# chchd3b Coiled-coil-helix-coiled-coil-helix domain-containing 3b in Danio rerio

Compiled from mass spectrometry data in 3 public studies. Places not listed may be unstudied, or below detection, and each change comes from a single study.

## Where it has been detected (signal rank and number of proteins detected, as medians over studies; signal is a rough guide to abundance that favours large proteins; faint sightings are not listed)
larval trunk; #1900 of 5700 (1 study)
atrium; #2200 of 5300 (1 study)
ventricle; #2200 of 5000 (1 study)
larva; #3700 of 6000 (1 study)